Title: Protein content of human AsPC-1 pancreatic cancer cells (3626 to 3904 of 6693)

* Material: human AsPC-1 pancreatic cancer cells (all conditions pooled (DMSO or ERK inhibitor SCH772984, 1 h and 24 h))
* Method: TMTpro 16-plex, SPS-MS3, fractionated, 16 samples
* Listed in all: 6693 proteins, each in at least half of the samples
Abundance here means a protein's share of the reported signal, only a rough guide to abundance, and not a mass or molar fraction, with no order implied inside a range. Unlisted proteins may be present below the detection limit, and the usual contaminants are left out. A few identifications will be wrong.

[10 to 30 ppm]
AASDHPPT; ACOT13; AFF3; AGK; AGPAT3; AHR; AJUBA; AK6; AMOTL2; ANK3; ANKLE2; ANKRD28; APOBEC3B; APOL2; ARHGAP21; ARHGAP42; ARHGEF6; ARID4B; ARL6IP5; ARMC1; ARPIN; ARSA; ASAP1; ASCC2; ASDURF.
ATG16L1; ATG2A; ATPAF1; BAG1; BICD1; BIRC2; BNIP1; BPTF; BRF1; C15orf40; C2orf49; C4orf33; C7orf25; CALML4; CASP2; CCDC51; CDK19; CEBPB; CGGBP1; CHAF1A; CHMP1B; CHST4; CHTOP; CIB1; CKS2.
CLCN3; CLDN7; CLU; CNOT3; COBL; COBLL1; COMMD3; COMMD4; CREB3L3; CRTAP; CSTF1; CTSH; CXADR; CYBA; DAD1; DDX19B; DDX28; DDX43; DDX49; DENND6A; DGAT1; DGKZ; DGLUCY; DMAP1; DNAJC21.
DNASE2; DPP7; DR1; EAPP; ECT2; EHMT1; EPB41; EXOC6B; EXOC7; EXOSC4; EXOSC6; FADD; FAM107B; FBXL18; FGD6; FIP1L1; FLRT3; FRK; GCAT; GIT1; GOLGA1; GOLM2; GPATCH11; GRB7; GSTZ1.
GTF3C2; GTF3C5; H1-10; H1-3; HAX1; HEBP2; HELZ2; HIF1AN; HIRA; HLA-E; HNF4A; HOOK3; HRAS; HSF1; HUS1; IFT27; IKBKG; IMP4; IMPACT; ISG20; IVNS1ABP; KCTD10; KDM2A; KEAP1; LAMTOR3.
LCMT1; LENG8; LIG3; LMAN2L; LMF2; LOXL4; LPCAT4; LRATD2; LSM4; LUC7L; LYPLAL1; M6PR; MAP2K1; MAP2K7; MAP3K7; MAP7; MAPK3; MAPRE2; MARCKSL1; MCM3AP; ME3; MED14; MED15; MED24; MGMT.
MLST8; MOCOS; MOCS2; MRPL2; MRPL28; MRPL32; MRPS11; MRPS12; MTR; MYCBP2; MYD88; NAB1; NAGA; NCBP2; NDUFB9; NDUFC2/NDUFC2-KCTD14; NDUFS8; NDUFV3; NEDD8; NIPSNAP1; NIPSNAP2; NLE1; NME3; NOL3; NR2C2AP.
NRM; NUDCD2; NUDCD3; OASL; OXCT1; PBXIP1; PDK2; PEA15; PELO; PGGT1B; PIBF1; PIGK; PLA2R1; PLSCR1; PNKD; POLD3; POM121C; POP4; POTEE/POTEF; PRPS1; PRSS21; PRTFDC1; PSME3IP1; PTBP3; PTDSS2.
QRSL1; RAB31; RABGEF1; RBM42; RDH10; RMND1; RNASEH2B; RNASEH2C; RNF14; RNF170; RPTOR; RRAGC; RRP15; RSRC1; SBF1; SCARB1; SCO2; SDE2; SEMA3C; SESTD1; SFSWAP; SH3BGRL2; SHARPIN; SIRT5; SLC12A9.
SLC25A35; SLC38A1; SLU7; SLX9; SMG8; SP3; SPATS2; SRBD1; STAT5B; STEAP2; STRBP; STRN4; STX16; STX3; SYNJ2BP; TAB1; TANK; TBC1D24; TBC1D8; TCF25; TDRD7; TIMM10; TIMM8B; TIMP2; TMA16.
TMCC3; TMEM87B; TMTC3; TNRC6B; TOM1L2; TOMM5; TP53RK; TPCN1; TRAPPC2L; TRAPPC5; TRAPPC9; TSC22D4; TTC4; TTC9C; UBE2E1; UBL5; UBXN6; USP34; VAMP8; VPS33A; VPS39; VTI1B; WASHC3; YTHDF1; ZC3HAV1L.
ZFP91; ZFTRAF1; ZNF346; ZNF462.